## PE 18:2_20:2

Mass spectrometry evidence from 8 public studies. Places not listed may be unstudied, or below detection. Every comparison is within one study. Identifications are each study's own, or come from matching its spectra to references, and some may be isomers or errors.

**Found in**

- bulb (Allium sativum)  1 study
- shoot (Arabidopsis thaliana)  1 study
- fruit (Fragaria x ananassa)  1 study
- tongue (Homo sapiens)  1 study
- MCF-7 cells (Homo sapiens)  1 study
- T-47D cells (Homo sapiens)  1 study
- A549 cells (Homo sapiens)  1 study
- leaf (Lactuca sativa)  1 study
- fruit (Malus domestica)  1 study
- bone marrow-derived macrophages (Mus musculus)  1 study
- liver (Mus musculus)  1 study
- spleen (Myotis lucifugus)  1 study
- spleen (Myotis lucifugus with Pseudogymnoascus destructans)  1 study
- leaf (Ocimum basilicum)  1 study

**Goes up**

- TLR2 ligand (48 h) vs no ligand, both preloaded with acetylated LDL, in bone marrow-derived macrophages from male C57BL/6J mice: 1.8× (n=4)
- TLR7 ligand (48 h) vs no ligand, both preloaded with acetylated LDL, in bone marrow-derived macrophages from male C57BL/6J mice: 2.8× (n=4)
- TLR9 ligand (48 h) vs no ligand, both preloaded with acetylated LDL, in bone marrow-derived macrophages from male C57BL/6J mice: 3.5× (n=4)
- TLR9 ligand (24 h) vs untreated, in bone marrow-derived macrophages differentiated in culture from C57BL/6J mice: 1.5× (n=4)

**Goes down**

- TLR7 ligand (48 h) vs untreated, in bone marrow-derived macrophages from C57BL/6J mice: quantified only in WT untreated (n=4)
- TLR9 ligand (48 h) vs untreated, in bone marrow-derived macrophages from C57BL/6J mice: quantified only in WT untreated (n=4)